KNG1, Kininogen 1 in Equus caballus

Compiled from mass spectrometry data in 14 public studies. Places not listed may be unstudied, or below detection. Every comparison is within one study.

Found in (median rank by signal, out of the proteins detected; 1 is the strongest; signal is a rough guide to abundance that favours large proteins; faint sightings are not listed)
- blood serum | no. 19 of 110 (1 study)
- synovial fluid | no. 44 of 420 (2 studies, 35 to 54)
- blood plasma | no. 36 of 110 (2 studies, 31 to 40)
- peritoneal fluid | no. 43 of 100 (1 study)
- dental pulp | no. 190 of 880 (1 study)
- common digital extensor tendon | no. 430 of 3800 (1 study)
- superficial digital flexor tendon | no. 510 of 4600 (1 study)
- deep digital flexor tendon | no. 490 of 3900 (1 study)
- right atrium | no. 520 of 3900 (2 studies, 320 to 710)
- articular cartilage | no. 520 of 3000 (1 study)
- left atrium | no. 550 of 3100 (3 studies, 330 to 560)
- right ventricle | no. 680 of 4600 (1 study)
- endometrium | no. 560 of 2000 (1 study)
- left ventricle | no. 770 of 3600 (2 studies, 630 to 910)

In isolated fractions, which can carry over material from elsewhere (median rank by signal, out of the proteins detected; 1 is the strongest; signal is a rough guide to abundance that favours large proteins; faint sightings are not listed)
- blood plasma, depleted of abundant proteins | no. 53 of 930 (1 study)
- synovial fluid, depleted of abundant proteins | no. 45 of 280 (1 study)